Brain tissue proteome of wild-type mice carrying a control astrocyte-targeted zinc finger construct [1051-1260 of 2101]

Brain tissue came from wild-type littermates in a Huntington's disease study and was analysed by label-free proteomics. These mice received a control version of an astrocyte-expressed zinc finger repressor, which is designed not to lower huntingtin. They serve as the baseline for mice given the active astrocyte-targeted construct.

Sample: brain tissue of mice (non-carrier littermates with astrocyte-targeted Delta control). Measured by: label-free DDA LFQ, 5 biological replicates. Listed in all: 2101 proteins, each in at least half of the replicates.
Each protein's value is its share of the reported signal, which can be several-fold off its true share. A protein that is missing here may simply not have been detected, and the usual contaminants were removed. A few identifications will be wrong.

1051. Nsfl1c, NSFL1 cofactor p47 — 0.013%
1052. Nck2, Cytoplasmic protein NCK2 — 0.013%
1053. Dazap1, DAZ-associated protein 1 — 0.013%
1054. Blmh, Bleomycin hydrolase — 0.013%
1055. Cops3, COP9 signalosome complex subunit 3 — 0.013%
1056. Crk, Adapter molecule crk — 0.013%
1057. Mthfd1, C-1-tetrahydrofolate synthase, cytoplasmic — 0.013%
1058. Gmps, GMP synthase [glutamine-hydrolyzing] — 0.013%
1059. Prkca, Protein kinase C alpha type — 0.013%
1060. Srrm1, Serine/arginine repetitive matrix protein 1 — 0.013%, seen in 4 of 5
1061. Rab35, Ras-related protein Rab-35 — 0.013%
1062. Celf2, CUGBP Elav-like family member 2 — 0.013%
1063. Ptprs, Receptor-type tyrosine-protein phosphatase S — 0.013%
1064. Psmb2, Proteasome subunit beta type-2 — 0.013%
1065. Rbbp7, Histone-binding protein RBBP7 — 0.013%
1066. Hepacam, Hepatic and glial cell adhesion molecule — 0.013%, seen in 4 of 5
1067. Agap3, Arf-GAP with GTPase, ANK repeat and PH domain-containing protein 3 — 0.013%
1068. Eif3j1/Eif3j2, Eukaryotic translation initiation factor 3 subunit J-A — 0.013%
1069. Ogt, UDP-N-acetylglucosamine--peptide N-acetylglucosaminyltransferase 110 kDa subunit — 0.013%
1070. Ak4, Adenylate kinase 4, mitochondrial — 0.013%
1071. Ppif, Peptidyl-prolyl cis-trans isomerase F, mitochondrial — 0.013%
1072. Pnn, Pinin — 0.013%
1073. Rufy3, Protein RUFY3 — 0.013%
1074. Psmb3, Proteasome subunit beta type-3 — 0.013%
1075. Pde2a, cGMP-dependent 3',5'-cyclic phosphodiesterase — 0.013%
1076. Rsu1, Ras suppressor protein 1 — 0.013%
1077. Smap1, Stromal membrane-associated protein 1 — 0.013%
1078. Kiaa0513, Uncharacterized protein KIAA0513 — 0.013%
1079. Paics, Bifunctional phosphoribosylaminoimidazole carboxylase/phosphoribosylaminoimidazole succinocarboxamide synthetase — 0.013%
1080. Ctsd, Cathepsin D — 0.013%
1081. Tra2a, Transformer-2 protein homolog alpha — 0.013%
1082. Nbea, Neurobeachin — 0.013%
1083. Lancl1, Glutathione S-transferase LANCL1 — 0.013%
1084. Bsg, Basigin — 0.013%
1085. Snph, Syntaphilin — 0.013%
1086. Kgd4, Alpha-ketoglutarate dehydrogenase component 4 — 0.012%
1087. Zranb2, Zinc finger Ran-binding domain-containing protein 2 — 0.012%
1088. Sars1, Serine--tRNA ligase, cytoplasmic — 0.012%
1089. Hnrnpab, Heterogeneous nuclear ribonucleoprotein A/B — 0.012%
1090. Dgkb, Diacylglycerol kinase beta — 0.012%
1091. Mtx2, Metaxin-2 — 0.012%
1092. Psat1, Phosphoserine aminotransferase — 0.012%
1093. Eps15l1, Epidermal growth factor receptor substrate 15-like 1 — 0.012%
1094. Slc2a3, Solute carrier family 2, facilitated glucose transporter member 3 — 0.012%, seen in 4 of 5
1095. Clip1, CAP-Gly domain-containing linker protein 1 — 0.012%
1096. Map1s, Microtubule-associated protein 1S — 0.012%
1097. Psma4, Proteasome subunit alpha type-4 — 0.012%
1098. Dnm3, Dynamin-3 — 0.012%
1099. Ctnnb1, Catenin beta-1 — 0.012%
1100. Hnrnpll, Heterogeneous nuclear ribonucleoprotein L-like — 0.012%
1101. Slc6a1, Sodium- and chloride-dependent GABA transporter 1 — 0.012%, seen in 3 of 5
1102. Actr1b, Beta-centractin — 0.012%
1103. Srrm2, Serine/arginine repetitive matrix protein 2 — 0.012%
1104. Vapb, Vesicle-associated membrane protein-associated protein B — 0.012%
1105. Rps10, Small ribosomal subunit protein eS10 — 0.012%
1106. Cirbp, Cold-inducible RNA-binding protein — 0.012%
1107. Selenbp1, Methanethiol oxidase — 0.012%
1108. Esd, S-formylglutathione hydrolase — 0.012%
1109. Cfap36, Cilia- and flagella-associated protein 36 — 0.012%
1110. Sf3a1, Splicing factor 3A subunit 1 — 0.012%
1111. Hadhb, Trifunctional enzyme subunit beta, mitochondrial — 0.012%
1112. Ap2s1, AP-2 complex subunit sigma — 0.012%
1113. Hgs, Hepatocyte growth factor-regulated tyrosine kinase substrate — 0.012%
1114. Myo18a, Unconventional myosin-XVIIIa — 0.012%
1115. Snx6, Sorting nexin-6 — 0.012%, seen in 4 of 5
1116. Ttc9, Tetratricopeptide repeat protein 9A — 0.012%, seen in 4 of 5
1117. Spr, Sepiapterin reductase — 0.012%
1118. Wasl, Actin nucleation-promoting factor WASL — 0.012%
1119. Plppr4, Phospholipid phosphatase-related protein type 4 — 0.012%, seen in 4 of 5
1120. Mrrf, Ribosome-recycling factor, mitochondrial — 0.012%
1121. Palm, Paralemmin-1 — 0.012%
1122. Rpl36, Large ribosomal subunit protein eL36 — 0.012%
1123. Ube2v2, Ubiquitin-conjugating enzyme E2 variant 2 — 0.012%
1124. Bdh1, D-beta-hydroxybutyrate dehydrogenase, mitochondrial — 0.012%
1125. Eci1, Enoyl-CoA delta isomerase 1, mitochondrial — 0.012%
1126. Actg1, Actin, cytoplasmic 2 — 0.012%
1127. C2cd2l, Phospholipid transfer protein C2CD2L — 0.012%
1128. Serpina1c/Serpina1a, Alpha-1-antitrypsin 1-3 — 0.012%
1129. Cadm1, Cell adhesion molecule 1 — 0.012%
1130. Acsf2, Medium-chain acyl-CoA ligase ACSF2, mitochondrial — 0.012%
1131. Anp32b, Acidic leucine-rich nuclear phosphoprotein 32 family member B — 0.012%
1132. Arhgdib, Rho GDP-dissociation inhibitor 2 — 0.012%
1133. Copb2, Coatomer subunit beta' — 0.012%
1134. Pspc1, Paraspeckle component 1 — 0.012%
1135. Dhx9, ATP-dependent RNA helicase A — 0.012%
1136. Ctnnd1, Catenin delta-1 — 0.012%
1137. Cacnb4, Voltage-dependent L-type calcium channel subunit beta-4 — 0.012%
1138. Snw1, SNW domain-containing protein 1 — 0.012%
1139. Dlgap1, Disks large-associated protein 1 — 0.012%
1140. Hsd17b10, 3-hydroxyacyl-CoA dehydrogenase type-2 — 0.012%
1141. Sh3gl3, Endophilin-A3 — 0.012%
1142. Lztfl1, Leucine zipper transcription factor-like protein 1 — 0.012%
1143. Stxbp5l, Syntaxin-binding protein 5-like — 0.012%
1144. Arfgap1, ADP-ribosylation factor GTPase-activating protein 1 — 0.012%
1145. Cntnap2, Contactin-associated protein-like 2 — 0.012%
1146. Hspa1a/Hspa1b, Heat shock 70 kDa protein 1A — 0.012%
1147. Ndufc2, NADH dehydrogenase [ubiquinone] 1 subunit C2 — 0.011%
1148. Hras, GTPase HRas — 0.011%
1149. Adh5, Alcohol dehydrogenase class-3 — 0.011%
1150. Stub1, E3 ubiquitin-protein ligase CHIP — 0.011%
1151. Ngef, Ephexin-1 — 0.011%
1152. Txnrd2, Thioredoxin reductase 2, mitochondrial — 0.011%
1153. Slc4a4, Electrogenic sodium bicarbonate cotransporter 1 — 0.011%
1154. Wdr47, WD repeat-containing protein 47 — 0.011%
1155. Picalm, Phosphatidylinositol-binding clathrin assembly protein — 0.011%
1156. Ube2v1, Ubiquitin-conjugating enzyme E2 variant 1 — 0.011%
1157. Sipa1l1, Signal-induced proliferation-associated 1-like protein 1 — 0.011%
1158. Specc1, Cytospin-B — 0.011%
1159. Adcy5, Adenylate cyclase type 5 — 0.011%, seen in 4 of 5
1160. Psmd1, 26S proteasome non-ATPase regulatory subunit 1 — 0.011%
1161. Rack1, Small ribosomal subunit protein RACK1 — 0.011%
1162. Cavin1, Caveolae-associated protein 1 — 0.011%
1163. Ppm1e, Protein phosphatase 1E — 0.011%
1164. Ndrg4, Protein NDRG4 — 0.011%
1165. Rps3, Small ribosomal subunit protein uS3 — 0.011%
1166. Stx12, Syntaxin-12 — 0.011%
1167. Glrx3, Glutaredoxin-3 — 0.011%
1168. Jakmip1, Janus kinase and microtubule-interacting protein 1 — 0.011%
1169. Lrrc47, Leucine-rich repeat-containing protein 47 — 0.011%
1170. Grpel1, GrpE protein homolog 1, mitochondrial — 0.011%
1171. Mrps22, Small ribosomal subunit protein mS22 — 0.011%
1172. Ndufb1, NADH dehydrogenase [ubiquinone] 1 beta subcomplex subunit 1 — 0.011%
1173. Pcca, Propionyl-CoA carboxylase alpha chain, mitochondrial — 0.011%
1174. RTRAF, RNA transcription, translation and transport factor protein — 0.011%
1175. Rab1b, Ras-related protein Rab-1B — 0.011%, seen in 4 of 5
1176. Nipsnap3b, Protein NipSnap homolog 3B — 0.011%
1177. Cpne5, Copine-5 — 0.011%
1178. Eif3i, Eukaryotic translation initiation factor 3 subunit I — 0.011%
1179. Cdh2, Cadherin-2 — 0.011%
1180. Rpl12, Large ribosomal subunit protein uL11 — 0.011%
1181. Iqsec2, IQ motif and SEC7 domain-containing protein 2 — 0.011%
1182. Anln, Anillin — 0.011%
1183. Plin3, Perilipin-3 — 0.011%
1184. Ciapin1, Anamorsin — 0.011%
1185. Fkbp8, Peptidyl-prolyl cis-trans isomerase FKBP8 — 0.011%, seen in 4 of 5
1186. Dync1h1, Cytoplasmic dynein 1 heavy chain 1 — 0.011%
1187. Cnpy2, Protein canopy homolog 2 — 0.011%
1188. Cntfr, Ciliary neurotrophic factor receptor subunit alpha — 0.011%
1189. Sec23a, Protein transport protein Sec23A — 0.011%
1190. Me1, NADP-dependent malic enzyme — 0.011%
1191. Olfm1, Noelin — 0.011%
1192. Gpr158, Metabotropic glycine receptor — 0.011%
1193. Cdh13, Cadherin-13 — 0.011%
1194. Mat2a, S-adenosylmethionine synthase isoform type-2 — 0.011%
1195. Acsbg1, Long-chain-fatty-acid--CoA ligase ACSBG1 — 0.011%
1196. Camsap2, Calmodulin-regulated spectrin-associated protein 2 — 0.011%
1197. Rem2, GTP-binding protein REM 2 — 0.011%
1198. Pdia6, Protein disulfide-isomerase A6 — 0.011%
1199. Gsta4, Glutathione S-transferase A4 — 0.011%
1200. Cab39, Calcium-binding protein 39 — 0.011%
1201. Syngr3, Synaptogyrin-3 — 0.011%, seen in 4 of 5
1202. Aldh1l1, Cytosolic 10-formyltetrahydrofolate dehydrogenase — 0.011%
1203. Micos13, MICOS complex subunit MIC13 — 0.011%
1204. Rhog, Rho-related GTP-binding protein RhoG — 0.011%
1205. Ensa, Alpha-endosulfine — 0.011%, seen in 4 of 5
1206. Hibch, 3-hydroxyisobutyryl-CoA hydrolase, mitochondrial — 0.011%
1207. Ndel1, Nuclear distribution protein nudE-like 1 — 0.011%, seen in 4 of 5
1208. Aarsd1, Alanyl-tRNA editing protein Aarsd1 — 0.011%
1209. Ddx39b, Spliceosome RNA helicase Ddx39b — 0.011%
1210. Magi1, Membrane-associated guanylate kinase, WW and PDZ domain-containing protein 1 — 0.011%
1211. Ppm1h, Protein phosphatase 1H — 0.011%
1212. Negr1, Neuronal growth regulator 1 — 0.011%
1213. Rps9, Small ribosomal subunit protein uS4 — 0.011%, seen in 4 of 5
1214. Arhgap1, Rho GTPase-activating protein 1 — 0.011%
1215. Arrb1, Beta-arrestin-1 — 0.011%
1216. Tom1, Target of Myb1 membrane trafficking protein — 0.011%
1217. Wbp2, WW domain-binding protein 2 — 0.011%
1218. Mtch2, Mitochondrial carrier homolog 2 — 0.011%, seen in 4 of 5
1219. Rap1gap, Rap1 GTPase-activating protein 1 — 0.011%
1220. Lancl2, LanC-like protein 2 — 0.011%
1221. Ubxn6, UBX domain-containing protein 6 — 0.011%
1222. Cpne6, Copine-6 — 0.01%
1223. Naxd, ATP-dependent (S)-NAD(P)H-hydrate dehydratase — 0.01%
1224. Fnbp1, Formin-binding protein 1 — 0.01%
1225. Spag9, C-Jun-amino-terminal kinase-interacting protein 4 — 0.01%
1226. Cspg5, Chondroitin sulfate proteoglycan 5 — 0.01%
1227. Acyp2, Acylphosphatase-2 — 0.01%
1228. Plekha6, Pleckstrin homology domain-containing family A member 6 — 0.01%
1229. Atxn2, Ataxin-2 — 0.01%
1230. Vat1l, Synaptic vesicle membrane protein VAT-1 homolog-like — 0.01%
1231. Osbpl1a, Oxysterol-binding protein-related protein 1 — 0.01%
1232. Pgm2l1, Glucose 1,6-bisphosphate synthase — 0.01%
1233. Dnaja3, DnaJ homolog subfamily A member 3, mitochondrial — 0.01%
1234. Psmb5, Proteasome subunit beta type-5 — 0.01%
1235. Sri, Sorcin — 0.01%
1236. Mark1, Serine/threonine-protein kinase MARK1 — 0.01%
1237. Rasal1, RasGAP-activating-like protein 1 — 0.01%
1238. Psmc1, 26S proteasome regulatory subunit 4 — 0.01%
1239. Aplp2, Amyloid beta precursor like protein 2 — 0.01%
1240. Lta4h, Leukotriene A-4 hydrolase — 0.01%
1241. Otud6b, Deubiquitinase OTUD6B — 0.01%
1242. Hint1, Adenosine 5'-monophosphoramidase HINT1 — 0.01%, seen in 4 of 5
1243. Ppp1r14a, Protein phosphatase 1 regulatory subunit 14A — 0.01%, seen in 4 of 5
1244. Ik, Protein Red — 0.01%
1245. Tpp2, Tripeptidyl-peptidase 2 — 0.01%
1246. Ube2l3, Ubiquitin-conjugating enzyme E2 L3 — 0.01%
1247. Rgs7, Regulator of G-protein signaling 7 — 0.01%
1248. Map9, Microtubule-associated protein 9 — 0.01%
1249. Dnpep, Aspartyl aminopeptidase — 0.01%
1250. Cdkl5, Cyclin-dependent kinase-like 5 — 0.01%
1251. Cct7, T-complex protein 1 subunit eta — 0.01%
1252. Ap3d1, AP-3 complex subunit delta-1 — 0.01%
1253. Rab6b, Ras-related protein Rab-6B — 0.01%
1254. Pcsk2, Neuroendocrine convertase 2 — 0.01%, seen in 4 of 5
1255. Gnaz, Guanine nucleotide-binding protein G(z) subunit alpha — 0.01%
1256. Chchd6, MICOS complex subunit Mic25 — 0.01%
1257. Map2k4, Dual specificity mitogen-activated protein kinase kinase 4 — 0.0099%
1258. Bcas3, BCAS3 microtubule associated cell migration factor — 0.0099%
1259. Shank2, SH3 and multiple ankyrin repeat domains protein 2 — 0.0099%
1260. Snrpa, U1 small nuclear ribonucleoprotein A — 0.0098%, seen in 4 of 5